== CELE_R09B3.3, RRM domain-containing protein, Caenorhabditis elegans [O45713] ==

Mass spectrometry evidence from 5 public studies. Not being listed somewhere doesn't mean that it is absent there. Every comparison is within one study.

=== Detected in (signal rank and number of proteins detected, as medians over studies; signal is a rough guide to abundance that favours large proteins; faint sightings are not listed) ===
- germline  rank 110 of 720 (1 study)
- larva  rank 410 of 3300 (1 study)
- dauer larva  rank 970 of 3100 (1 study)
- young adult  rank 2800 of 5400 (1 study)

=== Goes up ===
- L3 larvae (exiting dauer) vs dauer larvae, in whole daf-2(e1370) mutant Caenorhabditis elegans larvae: 4.4x (n=3)
- daf-2(e1370) vs wild type, both at day 15 of adulthood, in whole adult C. elegans worms: 2x (n=4)
- tif-1A RNAi vs control RNAi at adult day 12, in whole adult Caenorhabditis elegans worms fed E. coli HT115: 1.5x (n=5)

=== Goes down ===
- day 15 vs day 1 of adulthood, wild type, in whole adult C. elegans worms: 2.1x (n=4)